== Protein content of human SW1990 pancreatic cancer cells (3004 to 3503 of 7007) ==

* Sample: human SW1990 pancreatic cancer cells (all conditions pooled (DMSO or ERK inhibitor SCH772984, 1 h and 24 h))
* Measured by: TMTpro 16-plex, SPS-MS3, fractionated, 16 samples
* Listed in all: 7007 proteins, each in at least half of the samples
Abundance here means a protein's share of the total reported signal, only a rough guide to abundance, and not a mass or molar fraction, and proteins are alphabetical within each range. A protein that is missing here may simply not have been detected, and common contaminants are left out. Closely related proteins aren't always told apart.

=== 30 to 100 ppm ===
* ACTR10 [Q9NZ32]
* ACYP1 [P07311]
* ADGRE5 [P48960]
* AKAP8L [Q9ULX6]
* ANKRD28 [O15084]
* AP1M2 [Q9Y6Q5]
* ARL6IP4 [Q66PJ3]
* ATP6V0C [P27449]
* BROX [Q5VW32]
* CA2 [P00918]
* CAMSAP2 [Q08AD1]
* CARS2 [Q9HA77]
* CCDC88A [Q3V6T2]
* CD63 [P08962]
* CEP170B [Q9Y4F5]
* CEP250 [Q9BV73]
* CHP1 [Q99653]
* COPS7B [Q9H9Q2]
* CRNKL1 [Q9BZJ0]
* CYB5R1 [Q9UHQ9]
* DAP [P51397]
* ENAH [Q8N8S7]
* EXD2 [Q9NVH0]
* FAM91A1 [Q658Y4]
* FSTL1 [Q12841]
* H2AZ2/H2AZ1 [Q71UI9]
* HDAC3 [O15379]
* IFITM3 [Q01628]
* IKBKG [Q9Y6K9]
* ISCA2 [Q86U28]
* KIF20A [O95235]
* KIF22 [Q14807]
* L1CAM [P32004]
* LEMD2 [Q8NC56]
* LNPK [Q9C0E8]
* METTL26 [Q96S19]
* MRPL21 [Q7Z2W9]
* MRPL3 [P09001]
* NAE1 [Q13564]
* NCDN [Q9UBB6]
* NDRG3 [Q9UGV2]
* NMT2 [O60551]
* NOL8 [Q76FK4]
* NT5C [Q8TCD5]
* NT5DC3 [Q86UY8]
* NUBP2 [Q9Y5Y2]
* OTULIN [Q96BN8]
* PAK1 [Q13153]
* PATJ [Q8NI35]
* PGRMC2 [O15173]
* POLR2C [P19387]
* PPP4C [P60510]
* PSEN1 [P49768]
* PTMS [P20962]
* Q6ZSR9 Uncharacterized protein FLJ45252
* QKI [Q96PU8]
* RBM12B [Q8IXT5]
* RBM19 [Q9Y4C8]
* RBMS1 [P29558]
* RBMS2 [Q15434]
* RNF214 [Q8ND24]
* RWDD1 [Q9H446]
* SCYL2 [Q6P3W7]
* SDC4 [P31431]
* SF3B5 [Q9BWJ5]
* SH3GLB2 [Q9NR46]
* STRIP1 [Q5VSL9]
* TAF6 [P49848]
* TMA7/TMA7B [Q9Y2S6]
* UBR1 [Q8IWV7]
* UFC1 [Q9Y3C8]
* YTHDC1 [Q96MU7]
* ZC3H13 [Q5T200]

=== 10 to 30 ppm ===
* AARS2 [Q5JTZ9]
* ABCB7 [O75027]
* ABCC2 [Q92887]
* ABHD12 [Q8N2K0]
* ABR [Q12979]
* ACADSB [P45954]
* ACSL1 [P33121]
* ACTR1B [P42025]
* ADPGK [Q9BRR6]
* AGL [P35573]
* AGPAT1 [Q99943]
* AGPAT3 [Q9NRZ7]
* AIDA [Q96BJ3]
* AKT1 [P31749]
* ALDH5A1 [P51649]
* ALG1 [Q9BT22]
* ALG2 [Q9H553]
* ANKMY2 [Q8IV38]
* ANKRD17 [O75179]
* ANO6 [Q4KMQ2]
* AP1S2 [P56377]
* ARHGAP12 [Q8IWW6]
* ARHGAP26 [Q9UNA1]
* ARHGAP45 [Q92619]
* ARID1B [Q8NFD5]
* ARID2 [Q68CP9]
* ARIH1 [Q9Y4X5]
* ARL2 [P36404]
* ARL3 [P36405]
* ARL8B [Q9NVJ2]
* ARMCX3 [Q9UH62]
* ARPC5L [Q9BPX5]
* ASF1A [Q9Y294]
* ASMTL [O95671]
* ASPSCR1 [Q9BZE9]
* ATG2B [Q96BY7]
* ATP2B1 [P20020]
* ATP5ME [P56385]
* B2M [P61769]
* BABAM1 [Q9NWV8]
* BCAP29 [Q9UHQ4]
* BCKDHA [P12694]
* BCL2L13 [Q9BXK5]
* BCL9L [Q86UU0]
* BRD2 [P25440]
* BRD7 [Q9NPI1]
* BTAF1 [O14981]
* C17orf75 [Q9HAS0]
* C2orf49 [Q9BVC5]
* CALCOCO1 [Q9P1Z2]
* CASP2 [P42575]
* CASP4 [P49662]
* CBS [P35520]
* CCDC90B [Q9GZT6]
* CCNK [O75909]
* CCZ1/CCZ1B [P86791]
* CD46 [P15529]
* CDCP1 [Q9H5V8]
* CDK16 [Q00536]
* CDK5RAP1 [Q96SZ6]
* CDS2 [O95674]
* CETN2 [P41208]
* CFAP20 [Q9Y6A4]
* CFB [P00751]
* CHAF1A [Q13111]
* CHCHD6 [Q9BRQ6]
* CHD1L [Q86WJ1]
* CHMP1A [Q9HD42]
* CHMP1B [Q7LBR1]
* CLCC1 [Q96S66]
* CLIP4 [Q8N3C7]
* CLPTM1L [Q96KA5]
* CNOT9 [Q92600]
* CNPY2 [Q9Y2B0]
* COG8 [Q96MW5]
* COIL [P38432]
* COX7C [P15954]
* CREB1 [P16220]
* CRLF3 [Q8IUI8]
* CRYZL1 [O95825]
* CWF19L1 [Q69YN2]
* CWF19L2 [Q2TBE0]
* DCTN3 [O75935]
* DDX41 [Q9UJV9]
* DDX50 [Q9BQ39]
* DDX51 [Q8N8A6]
* DENND10/DENND10P1 [Q8TCE6]
* DENND4C [Q5VZ89]
* DGKH [Q86XP1]
* DHODH [Q02127]
* DHRS7 [Q9Y394]
* DHX37 [Q8IY37]
* DHX8 [Q14562]
* DIMT1 [Q9UNQ2]
* DLGAP4 [Q9Y2H0]
* DNAAF10 [Q96MX6]
* DOHH [Q9BU89]
* DPM1 [O60762]
* DPP7 [Q9UHL4]
* DSTYK [Q6XUX3]
* DUSP12 [Q9UNI6]
* ECHDC1 [Q9NTX5]
* EED [O75530]
* EEFSEC [P57772]
* EFL1 [Q7Z2Z2]
* EGLN1 [Q9GZT9]
* EHMT2 [Q96KQ7]
* EIF1AD [Q8N9N8]
* EIF2B5 [Q13144]
* EMC7 [Q9NPA0]
* EML3 [Q32P44]
* ENPP4 [Q9Y6X5]
* EPN1 [Q9Y6I3]
* ERAL1 [O75616]
* ERCC6L [Q2NKX8]
* ERGIC3 [Q9Y282]
* ESAM [Q96AP7]
* ESRP1 [Q6NXG1]
* FAM162A [Q96A26]
* FAM98A [Q8NCA5]
* FAR1 [Q8WVX9]
* FASTKD2 [Q9NYY8]
* FCHO2 [Q0JRZ9]
* FCHSD2 [O94868]
* FIS1 [Q9Y3D6]
* FNBP1L [Q5T0N5]
* FNBP4 [Q8N3X1]
* FYCO1 [Q9BQS8]
* GALNT3 [Q14435]
* GALNT5 [Q7Z7M9]
* GCA [P28676]
* GCC1 [Q96CN9]
* GCDH [Q92947]
* GET4 [Q7L5D6]
* GGA3 [Q9NZ52]
* GGCX [P38435]
* GGPS1 [O95749]
* GHITM [Q9H3K2]
* GIT1 [Q9Y2X7]
* GIT2 [Q14161]
* GLMN [Q92990]
* GLUL [P15104]
* GLYR1 [Q49A26]
* GMPPB [Q9Y5P6]
* GNA11 [P29992]
* GNAI3 [P08754]
* GOLPH3 [Q9H4A6]
* GOLPH3L [Q9H4A5]
* GPD1L [Q8N335]
* GSDME [O60443]
* GTF2H1 [P32780]
* GUK1 [Q16774]
* GUSB [P08236]
* HDAC7 [Q8WUI4]
* HEATR5B [Q9P2D3]
* HIP1 [O00291]
* HMBS [P08397]
* HMGN1 [P05114]
* HOOK1 [Q9UJC3]
* HSF1 [Q00613]
* IMP4 [Q96G21]
* IPO8 [O15397]
* IRF3 [Q14653]
* IRF6 [O14896]
* ITGA5 [P08648]
* ITSN2 [Q9NZM3]
* JMJD1C [Q15652]
* JTB [O76095]
* KANK2 [Q63ZY3]
* KAT8 [Q9H7Z6]
* KCTD12 [Q96CX2]
* KIF3A [Q9Y496]
* LAMB2 [P55268]
* LANCL1 [O43813]
* LARS2 [Q15031]
* LCLAT1 [Q6UWP7]
* LCMT1 [Q9UIC8]
* LEMD3 [Q9Y2U8]
* LIPA [P38571]
* LLGL1 [Q15334]
* LMAN2L [Q9H0V9]
* LRRC8A [Q8IWT6]
* LYPLA2 [O95372]
* MAP3K7 [O43318]
* MARCKSL1 [P49006]
* MASTL [Q96GX5]
* MAVS [Q7Z434]
* MCCC1 [Q96RQ3]
* MCU [Q8NE86]
* MED15 [Q96RN5]
* MEMO1 [Q9Y316]
* METTL1 [Q9UBP6]
* MGME1 [Q9BQP7]
* MICAL1 [Q8TDZ2]
* MLKL [Q8NB16]
* MMTAG2 [Q9BU76]
* MORC2 [Q9Y6X9]
* MORF4L1 [Q9UBU8]
* MPHOSPH6 [Q99547]
* MPI [P34949]
* MRPL16 [Q9NX20]
* MRPL22 [Q9NWU5]
* MRPL24 [Q96A35]
* MRPL42 [Q9Y6G3]
* MRPL46 [Q9H2W6]
* MRPL50 [Q8N5N7]
* MRPL53 [Q96EL3]
* MRPS10 [P82664]
* MRPS18B [Q9Y676]
* MRPS6 [P82932]
* MRPS7 [Q9Y2R9]
* MRRF [Q96E11]
* MSTO1 [Q9BUK6]
* MT1E [P04732]
* MTCL1 [Q9Y4B5]
* MTR [Q99707]
* NAA30 [Q147X3]
* NCAPD3 [P42695]
* NCK1 [P16333]
* NCK2 [O43639]
* NDE1 [Q9NXR1]
* NDRG1 [Q92597]
* NDUFA11 [Q86Y39]
* NDUFA7 [O95182]
* NDUFAB1 [O14561]
* NDUFAF4 [Q9P032]
* NDUFB4 [O95168]
* NECTIN1 [Q15223]
* NECTIN2 [Q92692]
* NEDD4 [P46934]
* NFIX [Q14938]
* NGEF [Q8N5V2]
* NKRF [O15226]
* NME7 [Q9Y5B8]
* NOP53 [Q9NZM5]
* NPEPL1 [Q8NDH3]
* NSD3 [Q9BZ95]
* NUDT3 [O95989]
* NUDT4B [A0A024RBG1]
* NUDT9 [Q9BW91]
* NUMB [P49757]
* NUP35 [Q8NFH5]
* NVL [O15381]
* NXN [Q6DKJ4]
* OGT [O15294]
* OPLAH [O14841]
* ORMDL3 [Q8N138]
* OSBPL9 [Q96SU4]
* OSTF1 [Q92882]
* PADI1 [Q9ULC6]
* PAK4 [O96013]
* PAM16 [Q9Y3D7]
* PARG [Q86W56]
* PARP10 [Q53GL7]
* PATL1 [Q86TB9]
* PAXX [Q9BUH6]
* PDE12 [Q6L8Q7]
* PDRG1 [Q9NUG6]
* PEG10 [Q86TG7]
* PEX11B [O96011]
* PGP [A6NDG6]
* PHAX [Q9H814]
* PI4K2A [Q9BTU6]
* PIGK [Q92643]
* PIGS [Q96S52]
* PIN1 [Q13526]
* PIP4K2B [P78356]
* PLEKHA2 [Q9HB19]
* PLEKHA7 [Q6IQ23]
* PLIN2 [Q99541]
* PM20D2 [Q8IYS1]
* PMS2 [P54278]
* PMVK [Q15126]
* PNISR [Q8TF01]
* PNO1 [Q9NRX1]
* POGLUT2 [Q6UW63]
* POLDIP2 [Q9Y2S7]
* POLE3 [Q9NRF9]
* POLR1F [Q3B726]
* POLR2J/POLR2J3/POLR2J2 [P52435]
* POLR2L [P62875]
* POLR3A [O14802]
* PPAN [Q9NQ55]
* PPM1F [P49593]
* PPP1R8 [Q12972]
* PPT1 [P50897]
* PRAG1 [Q86YV5]
* PREPL [Q4J6C6]
* PRIM2 [P49643]
* PRKD2 [Q9BZL6]
* PROCR [Q9UNN8]
* PRRC2B [Q5JSZ5]
* PRTFDC1 [Q9NRG1]
* PSMG1 [O95456]
* PTBP3 [O95758]
* PTK7 [Q13308]
* PWP1 [Q13610]
* PXMP4 [Q9Y6I8]
* PYCARD [Q9ULZ3]
* QNG1 [Q5T6V5]
* QSER1 [Q2KHR3]
* R3HDM1 [Q15032]
* RAB13 [P51153]
* RAB22A [Q9UL26]
* RAB23 [Q9ULC3]
* RAB34 [Q9BZG1]
* RABEPK [Q7Z6M1]
* RABL6 [Q3YEC7]
* RANBP9 [Q96S59]
* RBBP5 [Q15291]
* RBM5 [P52756]
* RBMXL1 [Q96E39]
* RCOR1 [Q9UKL0]
* RDH14 [Q9HBH5]
* RER1 [O15258]
* RFC4 [P35249]
* RHEB [Q15382]
* RHOT1 [Q8IXI2]
* RIDA [P52758]
* RIOK3 [O14730]
* RIPK1 [Q13546]
* RNASEH2B [Q5TBB1]
* RNF113A [O15541]
* RNF31 [Q96EP0]
* RPIA [P49247]
* RPS21 [P63220]
* RRAS [P10301]
* RRP15 [Q9Y3B9]
* RRP7A [Q9Y3A4]
* RRP8 [O43159]
* RSBN1L [Q6PCB5]
* RTCA [O00442]
* SAMD9L [Q8IVG5]
* SAP30BP [Q9UHR5]
* SCAMP2 [O15127]
* SCO2 [O43819]
* SDSL [Q96GA7]
* SEC11C [Q9BY50]
* SEC61B [P60468]
* SERF2 [P84101]
* SERINC3 [Q13530]
* SERPINE1 [P05121]
* SF3B4 [Q15427]
* SIPA1L1 [O43166]
* SLC39A7 [Q92504]
* SLC43A3 [Q8NBI5]
* SLU7 [O95391]
* SMARCA1 [P28370]
* SMG8 [Q8ND04]
* SMNDC1 [O75940]
* SMPD4 [Q9NXE4]
* SMURF2 [Q9HAU4]
* SMYD5 [Q6GMV2]
* SNX12 [Q9UMY4]
* SNX5 [Q9Y5X3]
* SP110 [Q9HB58]
* SPART [Q8N0X7]
* SRFBP1 [Q8NEF9]
* SRGAP1 [Q7Z6B7]
* SSU72 [Q9NP77]
* STK26 [Q9P289]
* STX12 [Q86Y82]
* STX4 [Q12846]
* SUPV3L1 [Q8IYB8]
* SYNE1 [Q8NF91]
* SYNJ1 [O43426]
* TAF4 [O00268]
* TAF7 [Q15545]
* TBC1D10B [Q4KMP7]
* TBC1D13 [Q9NVG8]
* TBC1D5 [Q92609]
* TBK1 [Q9UHD2]
* TCF20 [Q9UGU0]
* TCF25 [Q9BQ70]
* TERF2 [Q15554]
* TERF2IP [Q9NYB0]
* TEX10 [Q9NXF1]
* TFAM [Q00059]
* THEM6 [Q8WUY1]
* THG1L [Q9NWX6]
* THYN1 [Q9P016]
* TIMM13 [Q9Y5L4]
* TMCO1 [Q9UM00]
* TMEM126A [Q9H061]
* TMEM33 [P57088]
* TMEM87B [Q96K49]
* TOM1L2 [Q6ZVM7]
* TRA2A [Q13595]
* TRAPPC2L [Q9UL33]
* TRIM21 [P19474]
* TRIM26 [Q12899]
* TRIM56 [Q9BRZ2]
* TRIP4 [Q15650]
* TRMT1L [Q7Z2T5]
* TRMT61A [Q96FX7]
* TUBAL3 [A6NHL2]
* TXN2 [Q99757]
* TXNDC17 [Q9BRA2]
* UBE2V2 [Q15819]
* UBE4A [Q14139]
* UBL5 [Q9BZL1]
* UBQLN2 [Q9UHD9]
* UCK2 [Q9BZX2]
* UHRF2 [Q96PU4]
* UIMC1 [Q96RL1]
* UPF3B [Q9BZI7]
* URB1 [O60287]
* USE1 [Q9NZ43]
* USP11 [P51784]
* USP16 [Q9Y5T5]
* USP28 [Q96RU2]
* VILL [O15195]
* VPS16 [Q9H269]
* VPS33A [Q96AX1]
* VPS36 [Q86VN1]
* VPS4B [O75351]
* WBP4 [O75554]
* WDR18 [Q9BV38]
* WDR62 [O43379]
* WDR70 [Q9NW82]
* WIPI2 [Q9Y4P8]
* ZMYM2 [Q9UBW7]
* ZMYM4 [Q5VZL5]
* ZMYND11 [Q15326]
* ZNF217 [O75362]
* ZNF318 [Q5VUA4]
* ZNF346 [Q9UL40]